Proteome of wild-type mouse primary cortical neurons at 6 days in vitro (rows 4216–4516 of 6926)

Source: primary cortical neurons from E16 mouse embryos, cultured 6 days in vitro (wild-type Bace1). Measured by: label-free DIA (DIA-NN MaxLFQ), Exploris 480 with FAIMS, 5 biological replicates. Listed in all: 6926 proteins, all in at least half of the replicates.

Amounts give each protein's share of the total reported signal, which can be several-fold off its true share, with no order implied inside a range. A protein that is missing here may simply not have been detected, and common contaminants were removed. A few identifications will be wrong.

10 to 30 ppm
symbol	protein_name
Abca3	Phospholipid-transporting ATPase ABCA3
Actg1	Actin, cytoplasmic 2
Adcy1	Adenylate cyclase type 1
Agrn	Agrin
Ahi1	Jouberin
Akap10	A-kinase anchor protein 10, mitochondrial
Akr1c13	Aldo-keto reductase family 1 member C13
Akr1e2	1,5-anhydro-D-fructose reductase
Akt1	RAC-alpha serine/threonine-protein kinase
Akt3	RAC-gamma serine/threonine-protein kinase
Anapc7	Anaphase-promoting complex subunit 7
Ankrd28	Serine/threonine-protein phosphatase 6 regulatory ankyrin repeat subunit A
Arb2a	Cotranscriptional regulator ARB2A
Arhgap12	Rho GTPase-activating protein 12
Arih2	E3 ubiquitin-protein ligase ARIH2
Atp11c	Phospholipid-transporting ATPase 11C
Atp6v0a2	V-type proton ATPase 116 kDa subunit a 2
Atpaf1	ATP synthase mitochondrial F1 complex assembly factor 1
Bcs1l	Mitochondrial chaperone BCS1
Bnip3l	BCL2/adenovirus E1B 19 kDa protein-interacting protein 3-like
Bysl	Bystin
C2cd2l	Phospholipid transfer protein C2CD2L
C3	Complement C3
Cacna2d2	Voltage-dependent calcium channel subunit alpha-2/delta-2
Cacnb1	Voltage-dependent L-type calcium channel subunit beta-1
Cacng8	Voltage-dependent calcium channel gamma-8 subunit
Camk1d	Calcium/calmodulin-dependent protein kinase type 1D
Cdc42bpa	Serine/threonine-protein kinase MRCK alpha
Cdh10	Cadherin-10
Cdh11	Cadherin-11
Cdk5r1	Cyclin-dependent kinase 5 activator 1
Cdkl5	Cyclin-dependent kinase-like 5
Cers1	Ceramide synthase 1
Cetn2	Centrin-2
Chgb	Secretogranin-1
Chm	Rab proteins geranylgeranyltransferase component A 1
Chmp3	Charged multivesicular body protein 3
Clvs1	Clavesin-1
Cnot7	CCR4-NOT transcription complex subunit 7
Cnr1	Cannabinoid receptor 1
Cog2	Conserved oligomeric Golgi complex subunit 2
Commd2	COMM domain-containing protein 2
Cox15	Heme A synthase COX15
Cpt2	Carnitine O-palmitoyltransferase 2, mitochondrial
Crim1	Cysteine-rich motor neuron 1 protein
Crtap	Cartilage-associated protein
Csnk1g2/Csnk1g3	Casein kinase I isoform gamma-2
Ctdspl2	CTD small phosphatase-like protein 2
Ctu2	Cytoplasmic tRNA 2-thiolation protein 2
Cxxc1	CXXC-type zinc finger protein 1
Cyp20a1	Cytochrome P450 20A1
Dgki	Diacylglycerol kinase iota
Dgkz	Diacylglycerol kinase zeta
Dhps	Deoxyhypusine synthase
Dhrs7	Dehydrogenase/reductase SDR family member 7
Dhx16	RNA helicase
Dhx32	Putative pre-mRNA-splicing factor ATP-dependent RNA helicase DHX32
Dmxl1	DmX-like protein 1
Dnajb1	DnaJ homolog subfamily B member 1
Dnajb2	DnaJ homolog subfamily B member 2
Dock1	Dedicator of cytokinesis protein 1
Dolpp1	Dolichyldiphosphatase 1
Dpf2	Zinc finger protein ubi-d4
Dtna	Dystrobrevin alpha
Eif4e2	Eukaryotic translation initiation factor 4E type 2
Elmod1	ELMO domain-containing protein 1
Elmod2	ELMO domain-containing protein 2
Elp6	Elongator complex protein 6
Endod1	Endonuclease domain-containing 1 protein
Erap1	Endoplasmic reticulum aminopeptidase 1
Erc2	ERC protein 2
Ercc2	General transcription and DNA repair factor IIH helicase subunit XPD
Etnk1	Ethanolamine kinase 1
Evi5	Ecotropic viral integration site 5 protein
Exosc4	Exosome complex component RRP41
Extl3	Exostosin-like 3
Faap100	Fanconi anemia core complex-associated protein 100
Fam118b	Protein FAM118B
Far1	Fatty acyl-CoA reductase 1
Fat3	Protocadherin Fat 3
Fbxl2/Fbxl20	F-box/LRR-repeat protein 2
Fem1aa	Protein fem-1 homolog A-A
Fgf12	Fibroblast growth factor 12
Fgfr1	Fibroblast growth factor receptor 1
Fndc3a	Fibronectin type-III domain-containing protein 3A
Foxred1	FAD-dependent oxidoreductase domain-containing protein 1
Fryl	FRY-like transcription coactivator
Gcc1	GRIP and coiled-coil domain-containing protein 1
Gdap2	Ganglioside-induced differentiation-associated protein 2
Gemin6	Gem-associated protein 6
Get4	Golgi to ER traffic protein 4 homolog
Gga3	ADP-ribosylation factor-binding protein GGA3
Gnl3l	Guanine nucleotide-binding protein-like 3-like protein
Gpx8	Probable glutathione peroxidase 8
Gramd4	GRAM domain-containing protein 4
Grcc10	Protein C10
Grin1	Glutamate receptor ionotropic, NMDA 1
Gtdc1	tRNA-queuosine alpha-mannosyltransferase
Gtf3c1	General transcription factor 3C polypeptide 1
Gtf3c5	General transcription factor 3C polypeptide 5
Heatr6	HEAT repeat-containing protein 6
Hecw2	E3 ubiquitin-protein ligase HECW2
Hmbs	Porphobilinogen deaminase
Hsd17b7	3-keto-steroid reductase/17-beta-hydroxysteroid dehydrogenase 7
Hspa14	Heat shock 70 kDa protein 14
Ift25	Intraflagellar transport protein 25 homolog
Inpp5f	Phosphatidylinositide phosphatase SAC2
Ints5	Integrator complex subunit 5
Ints7	Integrator complex subunit 7
Ints9	Integrator complex subunit 9
Iscu	Iron-sulfur cluster assembly enzyme ISCU
Itch	E3 ubiquitin-protein ligase Itchy
Kazn	Kazrin
Kbtbd11	Kelch repeat and BTB domain-containing protein 11
Kcnab2	Voltage-gated potassium channel subunit beta-2
Kdm5b	Lysine-specific demethylase 5B
Keap1	Kelch-like ECH-associated protein 1
Kin	DNA/RNA-binding protein KIN17
Klhdc4	Kelch domain-containing protein 4
Klhl22	Kelch-like protein 22
Klhl42	Kelch-like protein 42
Kpna4	Importin subunit alpha-3
L2hgdh	L-2-hydroxyglutarate dehydrogenase, mitochondrial
Lmcd1	LIM and cysteine-rich domains protein 1
Lmf2	Lipase maturation factor 2
Lonp2	Lon protease homolog 2, peroxisomal
Lrba	Lipopolysaccharide-responsive and beige-like anchor protein
Lrrc49	Leucine-rich repeat-containing protein 49
Lrrc58	Leucine-rich repeat-containing protein 58
Lrsam1	E3 ubiquitin-protein ligase LRSAM1
Magi1	Membrane-associated guanylate kinase, WW and PDZ domain-containing protein 1
Man1b1	Endoplasmic reticulum mannosyl-oligosaccharide 1,2-alpha-mannosidase
Marchf6	E3 ubiquitin-protein ligase MARCHF6
Med1	Mediator of RNA polymerase II transcription subunit 1
Med16	Mediator of RNA polymerase II transcription subunit 16
Med4	Mediator of RNA polymerase II transcription subunit 4
Memo1	Protein MEMO1
Mfsd1	Lysosomal dipeptide transporter MFSD1
Mgll	Monoglyceride lipase
Micu1	Calcium uptake protein 1, mitochondrial
Micu3	Calcium uptake protein 3, mitochondrial
Mllt11	Protein AF1q
Mlycd	Malonyl-CoA decarboxylase, mitochondrial
Mmab	Corrinoid adenosyltransferase MMAB
Morc2a	ATPase MORC2A
Morc3	MORC family CW-type zinc finger protein 3
Mpp1	55 kDa erythrocyte membrane protein
Mrps26	Small ribosomal subunit protein mS26
Mxra7	Matrix-remodeling-associated protein 7
Myo16	Unconventional myosin-XVI
Myo9a	Unconventional myosin-IXa
Naa20	N-alpha-acetyltransferase 20
Naaa	N-acylethanolamine-hydrolyzing acid amidase
Nbas	Neuroblastoma-amplified sequence
Nckipsd	NCK-interacting protein with SH3 domain
Ndc1	Nucleoporin NDC1
Ndst1	Bifunctional heparan sulfate N-deacetylase/N-sulfotransferase 1
Necab2	N-terminal EF-hand calcium-binding protein 2
Nefm	Neurofilament medium polypeptide
Neto2	Neuropilin and tolloid-like protein 2
Nfkbib	NF-kappa-B inhibitor beta
Nherf2	Na(+)/H(+) exchange regulatory cofactor NHE-RF2
Nicn1	Nicolin-1
Nlgn2	Neuroligin-2
Nob1	RNA-binding protein NOB1
Nova1	RNA-binding protein Nova-1
Nr2c2	Nuclear receptor subfamily 2 group C member 2
Nsd2	Histone-lysine N-methyltransferase NSD2
Ntn1	Netrin-1
Nwd2	NACHT and WD repeat domain-containing protein 2
Nxt1	NTF2-related export protein 1
Odr4	Protein odr-4 homolog
Oplah	5-oxoprolinase
Osbpl6	Oxysterol-binding protein-related protein 6
Oscp1	Protein OSCP1
Oxr1	Oxidation resistance protein 1
P3h1	Prolyl 3-hydroxylase 1
Pak4	Serine/threonine-protein kinase PAK 4
Paqr9	Membrane progesterone receptor epsilon
Pcdh17	Protocadherin 17
Pdk3	[Pyruvate dehydrogenase (acetyl-transferring)] kinase isozyme 3, mitochondrial
Pes1	Pescadillo homolog
Phf20l1	PHD finger protein 20-like protein 1
Pianp	PILR alpha-associated neural protein
Pik3r4	Phosphoinositide 3-kinase regulatory subunit 4
Plcl1	Inactive phospholipase C-like protein 1
Podxl	Podocalyxin
Poldip3	Polymerase delta-interacting protein 3
Polr2d	DNA-directed RNA polymerase II subunit RPB4
Porcn	Protein-serine O-palmitoleoyltransferase porcupine
Ppp1r12b	Protein phosphatase 1 regulatory subunit 12B
Ppp1r12c	Protein phosphatase 1 regulatory subunit 12C
Ppp1r1b	Protein phosphatase 1 regulatory subunit 1B
Prcp	Lysosomal Pro-X carboxypeptidase
Prkci	Protein kinase C iota type
Psmd10	26S proteasome non-ATPase regulatory subunit 10
Psmg4	Proteasome assembly chaperone 4
Ptpro	Receptor-type tyrosine-protein phosphatase O
Pus1	Pseudouridylate synthase 1 homolog
Pvr	Poliovirus receptor
Pwp2	Periodic tryptophan protein 2 homolog
Q8C5K5	Uncharacterized protein CXorf38 homolog
Q9D7E4	UPF0449 protein C19orf25 homolog
R3hdm2	R3H domain-containing protein 2
Rabep2	Rab GTPase-binding effector protein 2
Rabepk	Rab9 effector protein with kelch motifs
Rbbp6	E3 ubiquitin-protein ligase RBBP6
Rbm12b2	RNA-binding protein 12B-B
Rbm42	RNA-binding protein 42
Rbm6	RNA-binding motif protein 6
Rex1bd	Required for excision 1-B domain-containing protein
Rgmb	Repulsive guidance molecule B
Rgs7bp	Regulator of G-protein signaling 7-binding protein
Rnf220	E3 ubiquitin-protein ligase Rnf220
Robo1	Roundabout homolog 1
Rpp30	Ribonuclease P protein subunit p30
Rps29	Small ribosomal subunit protein uS14
Rps6kc1	Ribosomal protein S6 kinase delta-1
Rusf1	RUS family member 1
Ryr3	Ryanodine receptor 3
S100a13	Protein S100-A13
Sap30bp	SAP30-binding protein
Saraf	Store-operated calcium entry-associated regulatory factor
Scaper	S phase cyclin A-associated protein in the ER
Sec14l2	SEC14-like protein 2
Sema4b	Semaphorin-4B
Sema7a	Semaphorin-7A
Sidt2	SID1 transmembrane family member 2
Slc12a6/Slc12a4	Solute carrier family 12 member 6
Slc17a7	Vesicular glutamate transporter 1
Slc25a29	Mitochondrial basic amino acids transporter
Slc25a44	Solute carrier family 25 member 44
Slc33a1	Acetyl-coenzyme A transporter 1
Slc35e1	Solute carrier family 35 member E1
Slc7a6os	Probable RNA polymerase II nuclear localization protein SLC7A6OS
Slc8a2	Sodium/calcium exchanger 2
Smarcd3	SWI/SNF-related matrix-associated actin-dependent regulator of chromatin subfamily D member 3
Smg5	Nonsense-mediated mRNA decay factor SMG5
Smug1	Single-strand selective monofunctional uracil DNA glycosylase
Snx15	Sorting nexin-15
Snx29	Sorting nexin-29
Sorl1	Sortilin-related receptor
Sp9/Sp8	Transcription factor Sp9
Sparcl1	SPARC-like protein 1
Sptlc2	Serine palmitoyltransferase 2
Stag2	Cohesin subunit SA-2
Stim2	Stromal interaction molecule 2
Stk3	Serine/threonine-protein kinase 3
Sybu	Syntabulin
Tars2	Threonine--tRNA ligase, mitochondrial
Tatdn1	Deoxyribonuclease TATDN1
Tbc1d16	TBC1 domain family, member 16
Tbc1d22b	TBC1 domain family, member 22B
Tbpl1	TATA box-binding protein-like 1
Tcf4	Transcription factor 4
Telo2	Telomere length regulation protein TEL2 homolog
Ten1	CST complex subunit TEN1
Thbs1	Thrombospondin-1
Thoc3	THO complex subunit 3
Timmdc1	Complex I assembly factor TIMMDC1, mitochondrial
Tm7sf3	Transmembrane 7 superfamily member 3
Tmeff1	Tomoregulin-1
Tmem169	Transmembrane protein 169
Tmtc3	Protein O-mannosyl-transferase TMTC3
Top3b	DNA topoisomerase 3-beta-1
Tor1a	Torsin-1A
Tra2a	Transformer-2 protein homolog alpha
Traf3	TNF receptor-associated factor 3
Trip11	Thyroid hormone receptor interactor 11
Trip13	Pachytene checkpoint protein 2 homolog
Trmt1l	tRNA (guanine(27)-N(2))-dimethyltransferase
Ttbk2/Ttbk1	Tau-tubulin kinase 2
Ttc7b	Tetratricopeptide repeat protein 7B
Ttll1	Polyglutamylase complex subunit TTLL1
Txnrd3	Thioredoxin reductase 3
Ubac2	Ubiquitin-associated domain-containing protein 2
Ubr3	E3 ubiquitin-protein ligase UBR3
Uckl1	Uridine-cytidine kinase-like 1
Ufsp2	Ufm1-specific protease 2
Usp46/Usp12	Ubiquitin carboxyl-terminal hydrolase 46
Vcan	Versican core protein
Vps26c	Vacuolar protein sorting-associated protein 26C
Wdr36	WD repeat domain 36
Wdr4	tRNA (guanine-N(7)-)-methyltransferase non-catalytic subunit WDR4
Wfs1	Wolframin
Xpnpep3	Xaa-Pro aminopeptidase 3
Xpo6	Exportin-6
Xxylt1	Xyloside xylosyltransferase 1
Zc3h11a	Zinc finger CCCH domain-containing protein 11A
Zdhhc13	Palmitoyltransferase ZDHHC13
Zdhhc3	Palmitoyltransferase ZDHHC3
Zfand6	AN1-type zinc finger protein 6
Zftraf1	Zinc finger TRAF-type-containing protein 1
Zfyve1	Zinc finger FYVE domain-containing protein 1
Zfyve27	Protrudin
Zhx2	Zinc fingers and homeoboxes protein 2
Zhx3	Zinc fingers and homeoboxes protein 3
Zmym2	Zinc finger MYM-type protein 2
Znf148	Zinc finger protein 148
Znrf2	E3 ubiquitin-protein ligase ZNRF2
Zzef1	Zinc finger ZZ-type and EF-hand domain-containing protein 1